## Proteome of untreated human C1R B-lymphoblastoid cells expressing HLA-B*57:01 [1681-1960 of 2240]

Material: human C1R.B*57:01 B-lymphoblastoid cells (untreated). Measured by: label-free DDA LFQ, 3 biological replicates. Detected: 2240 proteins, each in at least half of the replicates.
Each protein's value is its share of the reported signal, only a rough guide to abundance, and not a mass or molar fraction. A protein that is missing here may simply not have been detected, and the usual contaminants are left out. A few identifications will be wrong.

| rank | gene | name | share (ppm) | found in |
| --- | --- | --- | --- | --- |
| 1681 | SYNGR2 | Synaptogyrin-2 | 31 | 3/3 |
| 1682 | SLC25A24 | Mitochondrial adenyl nucleotide antiporter SLC25A24 | 31 | 3/3 |
| 1683 | GCA | Grancalcin | 31 | 3/3 |
| 1684 | PPP1R2B/PPP1R2 | Protein phosphatase inhibitor 2 family member B | 31 | 3/3 |
| 1685 | MTX1 | Metaxin-1 | 31 | 3/3 |
| 1686 | SLC25A4 | ADP/ATP translocase 1 | 31 | 3/3 |
| 1687 | MAP1B | Microtubule-associated protein 1B | 31 | 3/3 |
| 1688 | PEPD | Xaa-Pro dipeptidase | 31 | 3/3 |
| 1689 | GTPBP1 | GTP-binding protein 1 | 31 | 3/3 |
| 1690 | UGGT1 | UDP-glucose:glycoprotein glucosyltransferase 1 | 31 | 3/3 |
| 1691 | GTF3C5 | General transcription factor 3C polypeptide 5 | 31 | 3/3 |
| 1692 | PPME1 | Protein phosphatase methylesterase 1 | 31 | 3/3 |
| 1693 | CAST | Calpastatin | 31 | 3/3 |
| 1694 | PIR | Pirin | 31 | 3/3 |
| 1695 | IMP3 | U3 small nucleolar ribonucleoprotein protein IMP3 | 30 | 3/3 |
| 1696 | COPS6 | COP9 signalosome complex subunit 6 | 30 | 3/3 |
| 1697 | NDUFV1 | NADH dehydrogenase [ubiquinone] flavoprotein 1, mitochondrial | 30 | 3/3 |
| 1698 | KPNA6/KPNA5 | Importin subunit alpha-7 | 30 | 3/3 |
| 1699 | PLEC | Plectin | 30 | 3/3 |
| 1700 | RGS10 | Regulator of G-protein signaling 10 | 30 | 3/3 |
| 1701 | IGBP1 | Immunoglobulin-binding protein 1 | 30 | 3/3 |
| 1702 | NSUN5 | 28S rRNA (cytosine-C(5))-methyltransferase | 30 | 3/3 |
| 1703 | MOV10 | Helicase MOV-10 | 30 | 3/3 |
| 1704 | MPHOSPH10 | U3 small nucleolar ribonucleoprotein protein MPP10 | 30 | 3/3 |
| 1705 | TIGAR | Fructose-2,6-bisphosphatase TIGAR | 30 | 3/3 |
| 1706 | TAP1 | Antigen peptide transporter 1 | 30 | 3/3 |
| 1707 | TSNAX | Translin-associated protein X | 30 | 3/3 |
| 1708 | PMM2 | Phosphomannomutase 2 | 30 | 3/3 |
| 1709 | NMD3 | 60S ribosomal export protein NMD3 | 30 | 3/3 |
| 1710 | POGZ | Pogo transposable element with ZNF domain | 30 | 3/3 |
| 1711 | LAMTOR5 | Ragulator complex protein LAMTOR5 | 30 | 3/3 |
| 1712 | POLR2A | DNA-directed RNA polymerase II subunit RPB1 | 29 | 3/3 |
| 1713 | DICER1 | Endoribonuclease Dicer | 29 | 3/3 |
| 1714 | ARL6IP5 | PRA1 family protein 3 | 29 | 3/3 |
| 1715 | ERLIN2/ERLIN1 | Erlin-2 | 29 | 3/3 |
| 1716 | FTO | Alpha-ketoglutarate-dependent dioxygenase FTO | 29 | 3/3 |
| 1717 | SCAMP2 | Secretory carrier-associated membrane protein 2 | 29 | 3/3 |
| 1718 | PPIL4 | Peptidyl-prolyl cis-trans isomerase-like 4 | 29 | 3/3 |
| 1719 | RAB21 | Ras-related protein Rab-21 | 29 | 3/3 |
| 1720 | SH3GLB2 | Endophilin-B2 | 29 | 3/3 |
| 1721 | DDRGK1 | DDRGK domain-containing protein 1 | 29 | 3/3 |
| 1722 | CFAP20 | Cilia- and flagella-associated protein 20 | 29 | 3/3 |
| 1723 | MRPL41 | Large ribosomal subunit protein mL41 | 29 | 3/3 |
| 1724 | RBM10 | RNA-binding protein 10 | 29 | 3/3 |
| 1725 | TMA7 | Translation machinery-associated protein 7 | 29 | 3/3 |
| 1726 | POLR2C | DNA-directed RNA polymerase II subunit RPB3 | 29 | 3/3 |
| 1727 | GCDH | Glutaryl-CoA dehydrogenase, mitochondrial | 29 | 3/3 |
| 1728 | NT5C3A | Cytosolic 5'-nucleotidase 3A | 29 | 3/3 |
| 1729 | PAIP1 | Polyadenylate-binding protein-interacting protein 1 | 29 | 3/3 |
| 1730 | EIF2B5 | Translation initiation factor eIF2B subunit epsilon | 29 | 3/3 |
| 1731 | MNDA | Myeloid cell nuclear differentiation antigen | 29 | 3/3 |
| 1732 | ZNF706 | Zinc finger protein 706 | 29 | 3/3 |
| 1733 | NOL10 | Nucleolar protein 10 | 28 | 2/3 |
| 1734 | PAPOLA | Poly(A) polymerase alpha | 28 | 3/3 |
| 1735 | PPA2 | Inorganic pyrophosphatase 2, mitochondrial | 28 | 3/3 |
| 1736 | TBCE | Tubulin-specific chaperone E | 28 | 3/3 |
| 1737 | SUPV3L1 | ATP-dependent RNA helicase SUPV3L1, mitochondrial | 28 | 3/3 |
| 1738 | NUDCD1 | NudC domain-containing protein 1 | 28 | 3/3 |
| 1739 | PDHA1 | Pyruvate dehydrogenase E1 component subunit alpha, somatic form, mitochondrial | 28 | 3/3 |
| 1740 | MYO1G | Unconventional myosin-Ig | 28 | 3/3 |
| 1741 | LRWD1 | Leucine-rich repeat and WD repeat-containing protein 1 | 28 | 3/3 |
| 1742 | RRM1 | Ribonucleoside-diphosphate reductase large subunit | 28 | 3/3 |
| 1743 | PAM16 | Mitochondrial import inner membrane translocase subunit TIM16 | 28 | 3/3 |
| 1744 | AARS2 | Alanine--tRNA ligase, mitochondrial | 28 | 3/3 |
| 1745 | MEMO1 | Protein MEMO1 | 28 | 3/3 |
| 1746 | YKT6 | Synaptobrevin homolog YKT6 | 28 | 3/3 |
| 1747 | YME1L1 | ATP-dependent zinc metalloprotease YME1L1 | 28 | 3/3 |
| 1748 | KDM1A | Lysine-specific histone demethylase 1A | 28 | 3/3 |
| 1749 | BRIX1 | Ribosome biogenesis protein BRX1 homolog | 28 | 3/3 |
| 1750 | ATAD3B | ATPase family AAA domain-containing protein 3B | 28 | 3/3 |
| 1751 | KTN1 | Kinectin | 28 | 3/3 |
| 1752 | GATAD2B | Transcriptional repressor p66-beta | 28 | 3/3 |
| 1753 | TRIR | Telomerase RNA component interacting RNase | 28 | 3/3 |
| 1754 | ANKHD1 | Ankyrin repeat and KH domain-containing protein 1 | 27 | 3/3 |
| 1755 | MRPL13 | Large ribosomal subunit protein uL13m | 27 | 3/3 |
| 1756 | MOGS | Mannosyl-oligosaccharide glucosidase | 27 | 3/3 |
| 1757 | STAG2 | Cohesin subunit SA-2 | 27 | 3/3 |
| 1758 | WDR46 | WD repeat-containing protein 46 | 27 | 3/3 |
| 1759 | PTRH2 | Peptidyl-tRNA hydrolase 2, mitochondrial | 27 | 3/3 |
| 1760 | ASMTL | Probable bifunctional dTTP/UTP pyrophosphatase/methyltransferase protein | 27 | 3/3 |
| 1761 | SPAG9 | C-Jun-amino-terminal kinase-interacting protein 4 | 27 | 3/3 |
| 1762 | GABPA | GA-binding protein alpha chain | 27 | 3/3 |
| 1763 | MRPL4 | Large ribosomal subunit protein uL4m | 27 | 3/3 |
| 1764 | POLR1A | DNA-directed RNA polymerase I subunit RPA1 | 27 | 3/3 |
| 1765 | EMC1 | ER membrane protein complex subunit 1 | 27 | 3/3 |
| 1766 | PPM1B | Protein phosphatase 1B | 27 | 3/3 |
| 1767 | ARFGAP2 | ADP-ribosylation factor GTPase-activating protein 2 | 27 | 3/3 |
| 1768 | TMCO1 | Calcium load-activated calcium channel | 27 | 3/3 |
| 1769 | MRPS17 | Small ribosomal subunit protein uS17m | 27 | 3/3 |
| 1770 | NUDCD3 | NudC domain-containing protein 3 | 27 | 3/3 |
| 1771 | GABARAPL2 | Gamma-aminobutyric acid receptor-associated protein-like 2 | 27 | 3/3 |
| 1772 | GFM1 | Elongation factor G, mitochondrial | 27 | 3/3 |
| 1773 | ROCK1 | Rho-associated protein kinase 1 | 27 | 3/3 |
| 1774 | DCXR | L-xylulose reductase | 27 | 3/3 |
| 1775 | MRPL38 | Large ribosomal subunit protein mL38 | 27 | 3/3 |
| 1776 | BRI3BP | BRI3-binding protein | 27 | 3/3 |
| 1777 | IGF2BP2 | Insulin-like growth factor 2 mRNA-binding protein 2 | 27 | 3/3 |
| 1778 | LNPEP | Leucyl-cystinyl aminopeptidase | 26 | 3/3 |
| 1779 | AGK | Acylglycerol kinase, mitochondrial | 26 | 3/3 |
| 1780 | UNC45A | Protein unc-45 homolog A | 26 | 2/3 |
| 1781 | UROD | Uroporphyrinogen decarboxylase | 26 | 3/3 |
| 1782 | XAB2 | Pre-mRNA-splicing factor SYF1 | 26 | 3/3 |
| 1783 | GPX1 | Glutathione peroxidase 1 | 26 | 2/3 |
| 1784 | ANXA4 | Annexin A4 | 26 | 3/3 |
| 1785 | PRKAR2A | cAMP-dependent protein kinase type II-alpha regulatory subunit | 26 | 3/3 |
| 1786 | MDN1 | Midasin | 26 | 3/3 |
| 1787 | PAF1 | RNA polymerase II-associated factor 1 homolog | 26 | 3/3 |
| 1788 | GCLM | Glutamate--cysteine ligase regulatory subunit | 26 | 3/3 |
| 1789 | ERGIC1 | Endoplasmic reticulum-Golgi intermediate compartment protein 1 | 26 | 3/3 |
| 1790 | TRUB1 | Pseudouridylate synthase TRUB1 | 26 | 3/3 |
| 1791 | ZFR | Zinc finger RNA-binding protein | 26 | 3/3 |
| 1792 | QKI | KH domain-containing RNA-binding protein QKI | 26 | 3/3 |
| 1793 | CWF19L1 | CWF19-like protein 1 | 26 | 3/3 |
| 1794 | KPNA4 | Importin subunit alpha-3 | 26 | 3/3 |
| 1795 | SNAP29 | Synaptosomal-associated protein 29 | 26 | 3/3 |
| 1796 | MMS19 | MMS19 nucleotide excision repair protein homolog | 25 | 3/3 |
| 1797 | CD48 | CD48 antigen | 25 | 3/3 |
| 1798 | SSNA1 | Microtubule nucleation factor SSNA1 | 25 | 3/3 |
| 1799 | ENO2 | Gamma-enolase | 25 | 3/3 |
| 1800 | CD40 | Tumor necrosis factor receptor superfamily member 5 | 25 | 3/3 |
| 1801 | ARMC6 | Armadillo repeat-containing protein 6 | 25 | 3/3 |
| 1802 | NUDT2 | Bis(5'-nucleosyl)-tetraphosphatase [asymmetrical] | 25 | 3/3 |
| 1803 | TTC4 | Tetratricopeptide repeat protein 4 | 25 | 3/3 |
| 1804 | POLR1E | DNA-directed RNA polymerase I subunit RPA49 | 25 | 3/3 |
| 1805 | ARAP1 | Arf-GAP with Rho-GAP domain, ANK repeat and PH domain-containing protein 1 | 25 | 3/3 |
| 1806 | PRKRA | Interferon-inducible double-stranded RNA-dependent protein kinase activator A | 25 | 3/3 |
| 1807 | UTP6 | U3 small nucleolar RNA-associated protein 6 homolog | 25 | 3/3 |
| 1808 | PRPSAP1 | Phosphoribosyl pyrophosphate synthase-associated protein 1 | 25 | 3/3 |
| 1809 | APOBEC3B/APOBEC3A | DNA dC->dU-editing enzyme APOBEC-3B | 25 | 3/3 |
| 1810 | EVL | Ena/VASP-like protein | 25 | 3/3 |
| 1811 | RAP2C | Ras-related protein Rap-2c | 25 | 3/3 |
| 1812 | PWP1 | Periodic tryptophan protein 1 homolog | 25 | 3/3 |
| 1813 | CPNE1 | Copine-1 | 25 | 3/3 |
| 1814 | DRAP1 | Dr1-associated corepressor | 25 | 3/3 |
| 1815 | RWDD4 | RWD domain-containing protein 4 | 25 | 3/3 |
| 1816 | PEG10 | Retrotransposon-derived protein PEG10 | 25 | 3/3 |
| 1817 | NUP160 | Nuclear pore complex protein Nup160 | 25 | 3/3 |
| 1818 | UBE2C | Ubiquitin-conjugating enzyme E2 C | 25 | 3/3 |
| 1819 | HTATSF1 | 17S U2 SnRNP complex component HTATSF1 | 25 | 3/3 |
| 1820 | CHMP1A | Charged multivesicular body protein 1a | 25 | 3/3 |
| 1821 | SEC24A | Protein transport protein Sec24A | 25 | 3/3 |
| 1822 | UBXN7 | UBX domain-containing protein 7 | 25 | 3/3 |
| 1823 | ATG4B | Cysteine protease ATG4B | 25 | 3/3 |
| 1824 | DDX56 | Probable ATP-dependent RNA helicase DDX56 | 24 | 3/3 |
| 1825 | CYTH1 | Cytohesin-1 | 24 | 3/3 |
| 1826 | PRPF3 | U4/U6 small nuclear ribonucleoprotein Prp3 | 24 | 3/3 |
| 1827 | DDX41 | Probable ATP-dependent RNA helicase DDX41 | 24 | 3/3 |
| 1828 | MRPL37 | Large ribosomal subunit protein mL37 | 24 | 3/3 |
| 1829 | SBDS | Ribosome maturation protein SBDS | 24 | 3/3 |
| 1830 | CHMP2A | Charged multivesicular body protein 2a | 24 | 3/3 |
| 1831 | RRP9 | U3 small nucleolar RNA-interacting protein 2 | 24 | 3/3 |
| 1832 | CDK5 | Cyclin-dependent kinase 5 | 24 | 3/3 |
| 1833 | LUC7L | Putative RNA-binding protein Luc7-like 1 | 24 | 3/3 |
| 1834 | ZCCHC8 | Zinc finger CCHC domain-containing protein 8 | 24 | 3/3 |
| 1835 | POLE4 | DNA polymerase epsilon subunit 4 | 24 | 3/3 |
| 1836 | CIAO1 | Probable cytosolic iron-sulfur protein assembly protein CIAO1 | 24 | 3/3 |
| 1837 | NOL11 | Nucleolar protein 11 | 24 | 3/3 |
| 1838 | ATP6V1B2 | V-type proton ATPase subunit B, brain isoform | 24 | 3/3 |
| 1839 | EXOSC2 | Exosome complex component RRP4 | 24 | 3/3 |
| 1840 | NUP85 | Nuclear pore complex protein Nup85 | 24 | 2/3 |
| 1841 | GADD45GIP1 | Large ribosomal subunit protein mL64 | 24 | 3/3 |
| 1842 | NUP88 | Nuclear pore complex protein Nup88 | 24 | 3/3 |
| 1843 | MRPS27 | Small ribosomal subunit protein mS27 | 24 | 3/3 |
| 1844 | UBAP2 | Ubiquitin-associated protein 2 | 24 | 3/3 |
| 1845 | PDCD2L | Programmed cell death protein 2-like | 24 | 3/3 |
| 1846 | CUL4A | Cullin-4A | 24 | 3/3 |
| 1847 | ACYP1 | Acylphosphatase-1 | 23 | 3/3 |
| 1848 | BRK1 | Protein BRICK1 | 23 | 3/3 |
| 1849 | CKS1B | Cyclin-dependent kinases regulatory subunit 1 | 23 | 3/3 |
| 1850 | PREB | Guanine nucleotide-exchange factor SEC12 | 23 | 3/3 |
| 1851 | FAH | Fumarylacetoacetase | 23 | 3/3 |
| 1852 | BMS1 | Ribosome biogenesis protein BMS1 homolog | 23 | 3/3 |
| 1853 | ITSN2 | Intersectin-2 | 23 | 3/3 |
| 1854 | FAHD2A/FAHD2B | Oxaloacetate tautomerase FAHD2A, mitochondrial | 23 | 3/3 |
| 1855 | LAMP2 | Lysosome-associated membrane glycoprotein 2 | 23 | 2/3 |
| 1856 | EXOSC6 | Exosome complex component MTR3 | 23 | 3/3 |
| 1857 | DOHH | Deoxyhypusine hydroxylase | 23 | 3/3 |
| 1858 | TIMM8A | Mitochondrial import inner membrane translocase subunit Tim8 A | 23 | 3/3 |
| 1859 | USP11 | Ubiquitin carboxyl-terminal hydrolase 11 | 23 | 3/3 |
| 1860 | MALT1 | Mucosa-associated lymphoid tissue lymphoma translocation protein 1 | 23 | 3/3 |
| 1861 | NUP98 | Nuclear pore complex protein Nup98-Nup96 | 23 | 3/3 |
| 1862 | CCS | Copper chaperone for superoxide dismutase | 23 | 3/3 |
| 1863 | FBXL18 | F-box/LRR-repeat protein 18 | 22 | 3/3 |
| 1864 | SMN1 | Survival motor neuron protein | 22 | 3/3 |
| 1865 | NT5C | 5'(3')-deoxyribonucleotidase, cytosolic type | 22 | 3/3 |
| 1866 | NKRF | NF-kappa-B-repressing factor | 22 | 3/3 |
| 1867 | EXOSC8 | Exosome complex component RRP43 | 22 | 3/3 |
| 1868 | POLDIP2 | Polymerase delta-interacting protein 2 | 22 | 3/3 |
| 1869 | PICALM | Phosphatidylinositol-binding clathrin assembly protein | 22 | 3/3 |
| 1870 | LIMS1 | LIM and senescent cell antigen-like-containing domain protein 1 | 22 | 3/3 |
| 1871 | LAS1L | Ribosomal biogenesis protein LAS1L | 22 | 3/3 |
| 1872 | MRPL11 | Large ribosomal subunit protein uL11m | 22 | 2/3 |
| 1873 | PURA | Transcriptional activator protein Pur-alpha | 22 | 3/3 |
| 1874 | LACTB2 | Endoribonuclease LACTB2 | 22 | 3/3 |
| 1875 | RAB8B | Ras-related protein Rab-8B | 22 | 3/3 |
| 1876 | GIGYF2 | GRB10-interacting GYF protein 2 | 22 | 3/3 |
| 1877 | CHLSN | Protein cholesin | 22 | 2/3 |
| 1878 | PLRG1 | Pleiotropic regulator 1 | 22 | 3/3 |
| 1879 | DPY30 | Protein dpy-30 homolog | 22 | 3/3 |
| 1880 | CPSF1 | Cleavage and polyadenylation specificity factor subunit 1 | 22 | 3/3 |
| 1881 | DTD1 | D-aminoacyl-tRNA deacylase 1 | 22 | 3/3 |
| 1882 | SEMA7A | Semaphorin-7A | 22 | 3/3 |
| 1883 | RNASEH2B | Ribonuclease H2 subunit B | 22 | 3/3 |
| 1884 | GON7 | EKC/KEOPS complex subunit GON7 | 22 | 3/3 |
| 1885 | VPS13C | Intermembrane lipid transfer protein VPS13C | 22 | 3/3 |
| 1886 | ELP1 | Elongator complex protein 1 | 22 | 3/3 |
| 1887 | RBX1 | E3 ubiquitin-protein ligase RBX1 | 22 | 3/3 |
| 1888 | POLD2 | DNA polymerase delta subunit 2 | 21 | 3/3 |
| 1889 | ZNRD2 | Protein ZNRD2 | 21 | 3/3 |
| 1890 | SEC16A | Protein transport protein Sec16A | 21 | 3/3 |
| 1891 | PTPA | Serine/threonine-protein phosphatase 2A activator | 21 | 3/3 |
| 1892 | MRPS9 | Small ribosomal subunit protein uS9m | 21 | 3/3 |
| 1893 | SEC61B | Protein transport protein Sec61 subunit beta | 21 | 3/3 |
| 1894 | CSTF3 | Cleavage stimulation factor subunit 3 | 21 | 3/3 |
| 1895 | AP2S1 | AP-2 complex subunit sigma | 21 | 3/3 |
| 1896 | SMPD4 | Sphingomyelin phosphodiesterase 4 | 21 | 3/3 |
| 1897 | PITHD1 | PITH domain-containing protein 1 | 21 | 3/3 |
| 1898 | PRRC1 | Protein PRRC1 | 21 | 3/3 |
| 1899 | NDUFB4 | NADH dehydrogenase [ubiquinone] 1 beta subcomplex subunit 4 | 21 | 3/3 |
| 1900 | LRRFIP1 | Leucine-rich repeat flightless-interacting protein 1 | 21 | 3/3 |
| 1901 | TK1 | Thymidine kinase, cytosolic | 20 | 3/3 |
| 1902 | NUDT4 | Diphosphoinositol polyphosphate phosphohydrolase 2 | 20 | 3/3 |
| 1903 | CD79A | B-cell antigen receptor complex-associated protein alpha chain | 20 | 3/3 |
| 1904 | HYPK | Huntingtin-interacting protein K | 20 | 3/3 |
| 1905 | GNE | Bifunctional UDP-N-acetylglucosamine 2-epimerase/N-acetylmannosamine kinase | 20 | 2/3 |
| 1906 | CISD1 | CDGSH iron-sulfur domain-containing protein 1 | 20 | 2/3 |
| 1907 | FMNL1 | Formin-like protein 1 | 20 | 3/3 |
| 1908 | PARN | Poly(A)-specific ribonuclease PARN | 20 | 3/3 |
| 1909 | FAF2 | FAS-associated factor 2 | 20 | 3/3 |
| 1910 | CTNNBL1 | Beta-catenin-like protein 1 | 20 | 3/3 |
| 1911 | PRRC2A | Protein PRRC2A | 20 | 3/3 |
| 1912 | HIBCH | 3-hydroxyisobutyryl-CoA hydrolase, mitochondrial | 20 | 3/3 |
| 1913 | C11orf54 | Ester hydrolase C11orf54 | 20 | 3/3 |
| 1914 | MIEN1 | Migration and invasion enhancer 1 | 20 | 2/3 |
| 1915 | TBL2 | Transducin beta-like protein 2 | 20 | 3/3 |
| 1916 | MSI2 | RNA-binding protein Musashi homolog 2 | 20 | 3/3 |
| 1917 | PTBP3 | Polypyrimidine tract-binding protein 3 | 20 | 3/3 |
| 1918 | SKIC3 | Superkiller complex protein 3 | 20 | 3/3 |
| 1919 | NAPSA | Napsin-A | 20 | 3/3 |
| 1920 | AAAS | Aladin | 20 | 3/3 |
| 1921 | LPCAT1 | Lysophosphatidylcholine acyltransferase 1 | 20 | 3/3 |
| 1922 | CNN3 | Calponin-3 | 20 | 3/3 |
| 1923 | PDS5B | Sister chromatid cohesion protein PDS5 homolog B | 20 | 3/3 |
| 1924 | PRKAA1 | 5'-AMP-activated protein kinase catalytic subunit alpha-1 | 20 | 3/3 |
| 1925 | GNB1L | Guanine nucleotide-binding protein subunit beta-like protein 1 | 20 | 3/3 |
| 1926 | PPP1R8 | Nuclear inhibitor of protein phosphatase 1 | 20 | 3/3 |
| 1927 | PHF6 | PHD finger protein 6 | 20 | 3/3 |
| 1928 | PLPBP | Pyridoxal phosphate homeostasis protein | 20 | 3/3 |
| 1929 | HLA-DPB1 | HLA class II histocompatibility antigen, DP beta 1 chain | 20 | 2/3 |
| 1930 | VPS16 | Vacuolar protein sorting-associated protein 16 homolog | 20 | 2/3 |
| 1931 | ATP6V1G1/ATP6V1G2 | V-type proton ATPase subunit G 1 | 20 | 3/3 |
| 1932 | DDX54 | ATP-dependent RNA helicase DDX54 | 20 | 3/3 |
| 1933 | IWS1 | Protein IWS1 homolog | 19 | 3/3 |
| 1934 | FAM91A1 | Protein FAM91A1 | 19 | 3/3 |
| 1935 | SUPT4H1 | Transcription elongation factor SPT4 | 19 | 2/3 |
| 1936 | UBL4A | Ubiquitin-like protein 4A | 19 | 3/3 |
| 1937 | MRPL22 | Large ribosomal subunit protein uL22m | 19 | 3/3 |
| 1938 | BLTP1 | Bridge-like lipid transfer protein family member 1 | 19 | 2/3 |
| 1939 | KDM2A | Lysine-specific demethylase 2A | 19 | 3/3 |
| 1940 | DRG2 | Developmentally-regulated GTP-binding protein 2 | 19 | 3/3 |
| 1941 | SAP30BP | SAP30-binding protein | 19 | 2/3 |
| 1942 | UBE2S | Ubiquitin-conjugating enzyme E2 S | 19 | 3/3 |
| 1943 | USP48 | Ubiquitin carboxyl-terminal hydrolase 48 | 19 | 3/3 |
| 1944 | CLPTM1 | Putative lipid scramblase CLPTM1 | 19 | 3/3 |
| 1945 | ATL3 | Atlastin-3 | 19 | 3/3 |
| 1946 | PALS2 | Protein PALS2 | 19 | 3/3 |
| 1947 | STAM/STAM2 | Signal transducing adapter molecule 1 | 19 | 3/3 |
| 1948 | SSU72 | RNA polymerase II subunit A C-terminal domain phosphatase SSU72 | 19 | 3/3 |
| 1949 | UTP3 | Something about silencing protein 10 | 18 | 3/3 |
| 1950 | STXBP2 | Syntaxin-binding protein 2 | 18 | 3/3 |
| 1951 | FLOT1 | Flotillin-1 | 18 | 3/3 |
| 1952 | SLC25A1 | Tricarboxylate transport protein, mitochondrial | 18 | 3/3 |
| 1953 | LEO1 | RNA polymerase-associated protein LEO1 | 18 | 3/3 |
| 1954 | GPKOW | G-patch domain and KOW motifs-containing protein | 18 | 3/3 |
| 1955 | RPL7L1 | Ribosomal protein uL30-like | 18 | 3/3 |
| 1956 | PTGES2 | Prostaglandin E synthase 2 | 18 | 3/3 |
| 1957 | FDX1 | Adrenodoxin, mitochondrial | 18 | 3/3 |
| 1958 | CHAMP1 | Chromosome alignment-maintaining phosphoprotein 1 | 18 | 3/3 |
| 1959 | BCKDHA | 2-oxoisovalerate dehydrogenase subunit alpha, mitochondrial | 18 | 3/3 |
| 1960 | ABCF3 | ATP-binding cassette sub-family F member 3 | 18 | 3/3 |